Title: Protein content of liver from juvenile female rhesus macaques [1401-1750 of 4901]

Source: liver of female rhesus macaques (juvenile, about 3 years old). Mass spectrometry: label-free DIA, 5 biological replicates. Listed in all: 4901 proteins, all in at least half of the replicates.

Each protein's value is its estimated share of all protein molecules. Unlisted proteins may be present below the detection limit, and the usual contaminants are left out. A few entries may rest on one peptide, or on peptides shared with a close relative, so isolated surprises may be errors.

F7H3X5: 49 ppm; 15-oxoprostaglandin 13-reductase (ZADH2): 49 ppm; Mitochondrial-processing peptidase subunit beta (PMPCB): 48 ppm; Cysteine-rich protein 2 (CRIP2): 48 ppm; Thioredoxin-like protein 1 (TXNL1): 48 ppm; F6ZM85: 48 ppm; Hydroxyacyl-CoA dehydrogenase trifunctional multienzyme complex subunit beta (EGK_20242): 48 ppm; small monomeric GTPase (RAB37): 48 ppm; F7BS81: 48 ppm; AP-2 complex subunit sigma (AP2S1): 48 ppm; Bile salt export pump (EGK_04505): 48 ppm; Endoplasmic reticulum oxidoreductase 1 beta (ERO1B): 48 ppm; Pentatricopeptide repeat-containing protein 2, mitochondrial (PTCD2): 48 ppm; Regulator of chromosome condensation (RCC1): 48 ppm; N-acetyl-D-glucosamine kinase (NAGK): 48 ppm; Guanine nucleotide-binding protein G(i) subunit alpha-1 (GNAI1): 48 ppm; 26S proteasome non-ATPase regulatory subunit 1 (PSMD1): 48 ppm; F6VD19: 48 ppm; A0A1D5QBE1: 48 ppm; F7GXQ7: 48 ppm; H9EV60: 48 ppm; A0A1D5QJU5: 48 ppm; Uncharacterized protein (EGK_12540): 48 ppm; A0A1D5QKD3: 48 ppm; 40S ribosomal protein S4 (RPS4Y1): 47 ppm.
Eukaryotic initiation factor 4A-III (EIF4A3): 47 ppm; V-type proton ATPase catalytic subunit A (ATP6V1A): 47 ppm; Mitochondrial-processing peptidase subunit beta (EGK_14008): 47 ppm; Elongin-C (ELOC): 47 ppm; Inosine-5'-monophosphate dehydrogenase (IMPDH2): 47 ppm; Fibrillarin (FBL): 47 ppm; Serine/threonine-protein phosphatase (PPP1CA): 47 ppm; Phosphatidylinositol transfer protein alpha isoform (PITPNA): 47 ppm; Anterior gradient 2, protein disulphide isomerase family member (AGR2): 47 ppm, found in 4 of 5; Complement component C9 (C9): 47 ppm; UDP-glucose ceramide glucosyltransferase-like 1 (UGGT1): 47 ppm; Lamin-B2 (LMNB2): 47 ppm; F7HTP1: 47 ppm; Phosphotransferase (GCK): 47 ppm; N-acylethanolamine-hydrolyzing acid amidase (NAAA): 47 ppm; Cytochrome c oxidase assembly factor 6 homolog (COA6): 46 ppm; CCHC-type domain-containing protein (EGK_04008): 46 ppm; F7DGV0: 46 ppm; NADH dehydrogenase [ubiquinone] 1 beta subcomplex subunit 5, mitochondrial (NDUFB5): 46 ppm; F6T0E0: 46 ppm; Mimecan (OGN): 46 ppm; 5-formyltetrahydrofolate cyclo-ligase (MTHFS): 46 ppm; F7AS65: 46 ppm; Mevalonate kinase (MVK): 46 ppm; AP-2 complex subunit alpha (AP2A1): 46 ppm.
Arachidonate 15-lipoxygenase (EGK_08045): 46 ppm; folate gamma-glutamyl hydrolase (GGH): 46 ppm; F7G702: 46 ppm; A0A1D5QQW6: 46 ppm; F6WPP9: 46 ppm; Glycylpeptide N-tetradecanoyltransferase (NMT1): 46 ppm; Ubiquinone biosynthesis protein (EGK_12823): 46 ppm; High mobility group protein HMG-I/HMG-Y (HMGA1): 46 ppm; Phospholipase B-like (PLBD1): 46 ppm; ADP/ATP translocase (SLC25A6): 46 ppm; Eukaryotic peptide chain release factor subunit 1 (ETF1): 46 ppm; Dynamin-like GTPase OPA1, mitochondrial (OPA1): 46 ppm; F6PTJ8: 46 ppm; Haloacid dehalogenase-like hydrolase domain-containing 5 (HDHD5): 46 ppm; Atypical kinase COQ8A, mitochondrial (COQ8A): 46 ppm; Transport and Golgi organization protein 1 homolog (EGK_01630): 46 ppm; Large ribosomal subunit protein eL24 (A0A1D5Q6B6): 45 ppm; F7G304: 45 ppm; Bifunctional phosphoribosylaminoimidazole carboxylase/phosphoribosylaminoimidazole succinocarboxamide synthetase (PAICS): 45 ppm; peptidylprolyl isomerase (FKBP3): 45 ppm; Serine--tRNA ligase, cytoplasmic (SARS1): 45 ppm; F7HC82: 45 ppm; Inter-alpha-trypsin inhibitor heavy chain 4 (ITIH4): 45 ppm; Proteasome inhibitor PI31 subunit (PSMF1): 45 ppm; Alanine--tRNA ligase (AARS): 45 ppm.
Persulfide dioxygenase ETHE1, mitochondrial (ETHE1): 45 ppm; A0A1D5QPG0: 45 ppm; peptidylprolyl isomerase (FKBP1A): 45 ppm; A0A1D5QX89: 45 ppm; Malonate--CoA ligase ACSF3, mitochondrial (ACSF3): 45 ppm; A0A1D5RH63: 44 ppm; Unconventional myosin-Ib (MYO1B): 44 ppm; Ubiquitin-fold modifier 1 (UFM1): 44 ppm; RNA-splicing ligase RtcB homolog (RTCB): 44 ppm; DAZ-associated protein 1 (DAZAP1): 44 ppm; Gamma-glutamylcyclotransferase (GGCT): 44 ppm; DnaJ homolog subfamily C member 11 (EGK_00174): 44 ppm; Coiled-coil domain-containing protein 162-like (LOC700544): 44 ppm; Dolichyl-diphosphooligosaccharide--protein glycosyltransferase subunit STT3B (STT3B): 44 ppm; Glutathione hydrolase (GGT7): 44 ppm; Signal recognition particle 9 kDa protein (SRP9): 44 ppm; SEC24 homolog C, COPII coat complex component (EGK_19726): 44 ppm; CLPTM1 regulator of GABA type A receptor forward trafficking (CLPTM1): 44 ppm; Cytoplasmic dynein 1 heavy chain 1 (DYNC1H1): 44 ppm; Glycerate kinase (GLYCTK): 44 ppm; Acetyl-coenzyme A synthetase, cytoplasmic (ACSS2): 44 ppm; Kinesin family member 21B (KIF21B): 44 ppm; Dermatopontin (DPT): 44 ppm; Leucine-rich repeat-containing protein 47 (LRRC47): 44 ppm; C-type lectin domain family 4 member G (LOC705334): 43 ppm.
Protein-arginine deiminase (PADI2): 43 ppm; A0A1D5QC93: 43 ppm; A0A1D5QBE0: 43 ppm; DnaJ homolog subfamily A member 1 (DNAJA1): 43 ppm; Epidermal growth factor receptor kinase substrate 8-like protein 2 (EPS8L2): 43 ppm; S-adenosylmethionine synthase (MAT2A): 43 ppm; Alanyl-tRNA editing protein Aarsd1 (PTGES3L): 43 ppm; Receptor transporter protein 4 (RTP4): 43 ppm; F6W4A3: 43 ppm; Ubiquitin-conjugating enzyme E2 K (UBE2K): 43 ppm; Tubulin beta chain (EGK_14422): 43 ppm; A0A1D5Q9F0: 43 ppm; D-2-hydroxyglutarate dehydrogenase, mitochondrial (D2HGDH): 43 ppm; 26S proteasome non-ATPase regulatory subunit 6 (PSMD6): 43 ppm; Tyrosine aminotransferase (TAT): 43 ppm; Coronin (CORO1C): 43 ppm; NADH dehydrogenase [ubiquinone] 1 beta subcomplex subunit 8, mitochondrial (NDUFB8): 43 ppm; F7AXN5: 43 ppm; SAP domain-containing ribonucleoprotein (SARNP): 43 ppm; Lanosterol 14-alpha demethylase (EGK_13949): 42 ppm; Regulator of solute carriers 1 (LOC695047): 42 ppm; 10 kDa heat shock protein, mitochondrial (HSPE1): 42 ppm; WD repeat-containing protein 48 (WDR48): 42 ppm; F6T5K3: 42 ppm; F7HEQ3: 42 ppm.
Threonine synthase-like 1 (EGK_19528): 42 ppm; Pyridoxal kinase (PDXK): 42 ppm; Sorcin (SRI): 42 ppm; Adapter molecule crk (CRK): 42 ppm; Programmed cell death protein 5 (PDCD5): 42 ppm; Signal recognition particle receptor subunit beta (SRPRB): 42 ppm; AP-2 complex subunit alpha (AP2A2): 42 ppm; F6W8T6: 41 ppm; 2-hydroxyacyl-CoA lyase 2 (ILVBL): 41 ppm; AMP deaminase (AMPD2): 41 ppm; Dynein axonemal heavy chain 3 (DNAH3): 41 ppm; A0A1D5QIS1: 41 ppm; Clathrin interactor 1 (CLINT1): 41 ppm; GDP-L-fucose synthase (GFUS): 41 ppm; U6 snRNA-associated Sm-like protein LSm7 (LSM7): 41 ppm; KH domain-containing, RNA-binding, signal transduction-associated protein 1 (KHDRBS1): 41 ppm; E3 ubiquitin-protein ligase MYCBP2 (MYCBP2): 41 ppm, found in 4 of 5; Protein SET (EGK_07308): 41 ppm; Coagulation factor IX (A8CZ27): 41 ppm; Dynamin-2 (DNM2): 41 ppm; Aminopeptidase (NPEPPS): 41 ppm; Sedoheptulokinase (SHPK): 41 ppm; Septin 9 (SEPTIN9): 41 ppm; Intersectin 2 (ITSN2): 41 ppm; Mitochondrial import inner membrane translocase subunit (TIMM10): 41 ppm.
Chloride intracellular channel protein (CLIC4): 41 ppm; A0A1D5Q5U2: 41 ppm; NADH dehydrogenase [ubiquinone] 1 alpha subcomplex subunit 13 (NDUFA13): 41 ppm; PZP alpha-2-macroglobulin like (LOC100430319): 40 ppm; Glycine--tRNA ligase (GARS1): 40 ppm; Glycogen debranching enzyme (EGK_01003): 40 ppm; Splicing factor 3B subunit 3 (SF3B3): 40 ppm; Transgelin (TAGLN): 40 ppm; Nucleosome assembly protein 1 like 4 (NAP1L4): 40 ppm; 2-hydroxyacyl-CoA lyase 1 (HACL1): 40 ppm; A0A1D5Q0M6: 40 ppm, found in 4 of 5; Arginine--tRNA ligase, cytoplasmic (EGK_17110): 40 ppm, found in 4 of 5; F7HUG4: 40 ppm, found in 4 of 5; Ergosterol biosynthesis 28 homolog (ERG28): 40 ppm; UBA domain-containing protein (EGK_00246): 40 ppm, found in 3 of 5; aldehyde oxidase (EGK_04671): 40 ppm, found in 3 of 5; F6QAL8: 40 ppm; Serine/threonine-protein phosphatase CPPED1 (EGK_12517): 40 ppm; Codanin 1 (CDAN1): 40 ppm; AP complex subunit sigma (AP4S1): 39 ppm; Spermatid perinuclear RNA-binding protein (STRBP): 39 ppm; Asparagine--tRNA ligase, cytoplasmic (NARS1): 39 ppm; Drebrin-like protein (DBNL): 39 ppm; EF-hand domain family member D2 (EFHD2): 39 ppm; Putative mannose-binding C-type lectin (DC-SIGN): 39 ppm.
A0A1D5QY25: 39 ppm; A0A1D5Q808: 39 ppm; Succinate--CoA ligase [ADP-forming] subunit beta, mitochondrial (SUCLA2): 39 ppm; A0A1D5RDD4: 39 ppm; Transmembrane glycoprotein NMB (GPNMB): 39 ppm; ATP synthase membrane subunit j (ATP5MJ): 39 ppm; S-phase kinase-associated protein 1 (A0A1D5R1M9): 39 ppm; Isocitrate dehydrogenase [NADP] (IDH1): 39 ppm, found in 4 of 5; Fucosyltransferase (FUT3'rh): 39 ppm; Hypoxanthine phosphoribosyltransferase (HPRT1): 39 ppm; U1 small nuclear ribonucleoprotein 70 kDa (EGK_10871): 39 ppm; F6WCP0: 39 ppm; Fibulin-1 (FBLN1): 39 ppm; Beta-hexosaminidase (HEXB): 39 ppm; A0A1D5QQM1: 39 ppm; A0A1D5QKM8: 39 ppm; Clustered mitochondria protein homolog (CLUH): 38 ppm; Serine/threonine/tyrosine interacting like 1 (STYXL1): 38 ppm; Centromere protein V (CENPV): 38 ppm; Oxysterol-binding protein (OSBP): 38 ppm; Hyaluronan/mRNA-binding protein domain-containing protein (EGK_00864): 38 ppm; Mitochondrial enolase superfamily member 1 (ENOSF1): 38 ppm; A0A1D5QGI9: 38 ppm; Bifunctional epoxide hydrolase 2 (EGK_18799): 38 ppm; F7ERJ8: 38 ppm.
Twinfilin-1 (TWF1): 38 ppm; Thioredoxin-related transmembrane protein 1 (TMX1): 38 ppm; General vesicular transport factor p115 (USO1): 38 ppm; Golgi-resident adenosine 3',5'-bisphosphate 3'-phosphatase (BPNT2): 38 ppm; Protein HTATIP2 (HTATIP2): 38 ppm; Mannose-1-phosphate guanylyltransferase regulatory subunit alpha (GMPPA): 38 ppm; Regulator of microtubule dynamics protein 3 (FAM82A2): 38 ppm; Glutathione S-transferase 3, mitochondrial (MGST3): 38 ppm; ADP-sugar pyrophosphatase (NUDT5): 38 ppm; Eukaryotic translation initiation factor 3 subunit F (EIF3F): 38 ppm; G protein subunit alpha i3 (GNAI3): 38 ppm; Elongation factor Ts, mitochondrial (TSFM): 37 ppm; 2'-5' oligoadenylate synthase (OAS1): 37 ppm, found in 4 of 5; Large ribosomal subunit protein eL21 (LOC711174): 37 ppm; L-fucose mutarotase (EGK_20209): 37 ppm; Glutaredoxin-3 (GLRX3): 37 ppm; Coatomer subunit epsilon (COPE): 37 ppm; Inter-alpha-trypsin inhibitor heavy chain 4 (EGK_11564): 37 ppm, found in 4 of 5; Protein transport protein Sec61 subunit gamma (SEC61G): 37 ppm; O-phosphoseryl-tRNA(Sec) selenium transferase (SEPSECS): 37 ppm; Splicing factor 3B subunit 6 (SF3B6): 37 ppm; ATP-binding cassette sub-family F member 1 (EGK_14672): 37 ppm; Cytoplasmic FMR1-interacting protein 1 isoform a (CYFIP1): 36 ppm; Vacuolar protein sorting-associated protein 29 (VPS29): 36 ppm; Ribose-phosphate pyrophosphokinase 2 (PRPS2): 36 ppm.
A0A1D5Q4F5: 36 ppm; Phosphatidylinositol-binding clathrin assembly protein (PICALM): 36 ppm; Barrier-to-autointegration factor (BANF1): 36 ppm; glutathione transferase (LOC706634): 36 ppm; Isoamyl acetate-hydrolyzing esterase 1 homolog (IAH1): 36 ppm; Pre-mRNA-splicing factor SYF1 (XAB2): 36 ppm; Metal cation symporter ZIP14 (SLC39A14): 36 ppm; 5'-AMP-activated protein kinase catalytic subunit alpha-1 (PRKAA1): 36 ppm; Phosphatidylinositol-3-phosphatase SAC1 (SACM1L): 36 ppm; Vinexin (SORBS3): 36 ppm; Aldehyde dehydrogenase family 16 member A1 (ALDH16A1): 36 ppm; Glutaredoxin-related protein 5, mitochondrial (GLRX5): 36 ppm; Protein phosphatase 1 regulatory subunit 7 (EGK_04990): 36 ppm; Corrinoid adenosyltransferase MMAB (MMAB): 36 ppm; A0A1D5R4W6: 36 ppm; fatty acid amide hydrolase (FAAH2): 36 ppm; 2-amino-3-carboxymuconate-6-semialdehyde decarboxylase (ACMSD): 36 ppm; Transcription elongation factor (EGK_18954): 36 ppm; Synaptophysin like 1 (SYPL1): 36 ppm; F6T360: 36 ppm; Kynurenine--oxoglutarate transaminase 3 (KYAT3): 36 ppm; Actin-related protein 2 (ACTR2): 35 ppm; Myosin-10 (MYH10): 35 ppm; F6WLV7: 35 ppm; glycerol kinase (LOC705001): 35 ppm.
F7HQT5: 35 ppm; MHC class I protein (Mamu-B): 35 ppm; Probable cysteine--tRNA ligase, mitochondrial (EGK_09461): 35 ppm; A0A1D5Q2L0: 35 ppm; A0A1D5Q803: 35 ppm; Scavenger receptor class B member 1 (SCARB1): 35 ppm; A0A1D5RGJ9: 35 ppm; A0A1D5QIR6: 35 ppm; Mitochondrial proton/calcium exchanger protein (LETM1): 35 ppm; Scaffold attachment factor B1 isoform 3 (SAFB): 35 ppm; Deoxynucleoside triphosphate triphosphohydrolase SAMHD1 (SAMHD1): 35 ppm; A0A1D5Q547: 35 ppm; Phosphoacetylglucosamine mutase (PGM3): 35 ppm; Eukaryotic translation initiation factor 2 subunit 2 (EIF2S2): 35 ppm; AU RNA binding methylglutaconyl-CoA hydratase (AUH): 35 ppm; Complement C1s subcomponent (C1S): 35 ppm; Exocyst complex component 5 (EXOC5): 35 ppm; Vacuolar proton pump subunit B (ATP6V1B2): 35 ppm; Ubiquitin carboxyl-terminal hydrolase (USP14): 34 ppm; Ectonucleoside triphosphate diphosphohydrolase 8 (EGK_07135): 34 ppm; Scaffold protein ILK (ILK): 34 ppm; Nucleoside diphosphate kinase (NME3): 34 ppm; Vacuolar protein sorting-associated protein 35 (VPS35): 34 ppm; A0A1D5QVR9: 34 ppm; A0A1D5QUZ8: 34 ppm.
Purine rich element binding protein A (A0A1D5Q2R6): 34 ppm; DnaJ homolog subfamily A member 3, mitochondrial (EGK_12449): 34 ppm; ATP-dependent RNA helicase DHX15 (DHX15): 34 ppm; Solute carrier organic anion transporter family member (SLCO1B7): 34 ppm; 26S proteasome non-ATPase regulatory subunit 3 (PSMD3): 34 ppm; CXXC motif containing zinc binding protein (CZIB): 34 ppm; 2-methoxy-6-polyprenyl-1,4-benzoquinol methylase, mitochondrial (COQ5): 34 ppm; Prothrombin (F2): 34 ppm; Eukaryotic translation initiation factor 3 subunit C (LOC705696): 34 ppm; Signal recognition particle subunit SRP68 (SRP68): 34 ppm; Adenylosuccinate lyase (ADSL): 34 ppm; Tubulin alpha chain (TUBA1B): 34 ppm; NADH-ubiquinone oxidoreductase chain 6 (ND6): 34 ppm; Regulator of microtubule dynamics protein 1 (RMDN1): 34 ppm; A0A1D5Q7F7: 34 ppm; Charged multivesicular body protein 2A (CHMP2A): 34 ppm; Leukocyte elastase inhibitor (SERPINB1): 34 ppm; RNA-binding protein 8A (RBM8A): 34 ppm; ATP-binding cassette sub-family C member 6 (EGK_12538): 33 ppm; A0A1D5QWM5: 33 ppm; Programmed cell death protein 6 (AHRR): 33 ppm; A0A1D5Q182: 33 ppm; Erlin (ERLIN1): 33 ppm; Tyrosine--tRNA ligase (YARS1): 33 ppm; MHC class I antigen (Mamu-A1): 33 ppm.
Eukaryotic translation initiation factor 3 subunit B (EIF3B): 33 ppm; Villin-1 (VIL1): 33 ppm; A0A1D5Q9P4: 33 ppm; SDF2L1 (SDF2L1): 33 ppm; N(6)-L-threonylcarbamoyladenine synthase (OSGEP): 33 ppm; peptidylprolyl isomerase (AIP): 33 ppm; A0A1D5R044: 33 ppm; Tensin 3 (TNS3): 33 ppm; Protein SGT1 homolog (SUGT1): 33 ppm; PDZ and LIM domain 1 (PDLIM1): 33 ppm; AP complex subunit beta (AP2B1): 33 ppm; Sodium-coupled neutral amino acid transporter 3 (SLC38A3): 33 ppm; Metaxin-1 (LOC717595): 33 ppm; Paralemmin-3 (EGK_10207): 33 ppm; A0A1D5QXU6: 33 ppm; A0A1D5Q6M9: 33 ppm; Derlin (DERL2): 33 ppm; Sorbin and SH3 domain containing 1 (SORBS1): 33 ppm; Isobutyryl-CoA dehydrogenase, mitochondrial (EGK_07119): 32 ppm; F7GWY2: 32 ppm; A0A1D5QNZ7: 32 ppm; Haloacid dehalogenase-like hydrolase domain-containing protein 3 (HDHD3): 32 ppm; F7H680: 32 ppm; Tensin-1 (EGK_04781): 32 ppm; H9YVE1: 32 ppm.
Ras-related protein Rab-13 (RAB13): 32 ppm; Aminoacyl tRNA synthase complex-interacting multifunctional protein 2 (AIMP2): 32 ppm; A0A1D5QLC1: 32 ppm; A0A1D5RJ46: 32 ppm; Isocitrate dehydrogenase [NAD] subunit, mitochondrial (IDH3G): 32 ppm; Transmembrane protein 126A (TMEM126A): 32 ppm; H1.5 linker histone, cluster member (H1-5): 32 ppm; Signal recognition particle 14 kDa protein (SRP14): 32 ppm; F7GF27: 32 ppm; Phospholysine phosphohistidine inorganic pyrophosphate phosphatase (LHPP): 32 ppm; Actin related protein 1A (ACTR1A): 32 ppm; Beta-galactoside alpha-2,6-sialyltransferase 1 (ST6GAL1): 32 ppm; Acidic leucine-rich nuclear phosphoprotein 32 family member (ANP32B): 32 ppm; A0A1D5Q2F0: 32 ppm; A0A1D5Q9I3: 32 ppm; Kinectin isoform a (KTN1): 32 ppm; F7GKI2: 32 ppm; ATP-binding cassette sub-family E member 1 (ABCE1): 32 ppm; Mitochondrial import inner membrane translocase subunit (TIMM13): 32 ppm; Polyadenylate-binding protein (PABPC4): 32 ppm; Dihydropyrimidine dehydrogenase [NADP(+)] (EGK_00997): 32 ppm; 182 kDa tankyrase-1-binding protein (EGK_06231): 32 ppm; A0A1D5RD58: 32 ppm; Mammalian defensins domain-containing protein (EGK_18661): 32 ppm, found in 4 of 5; Doublecortin (DCX): 31 ppm, found in 4 of 5.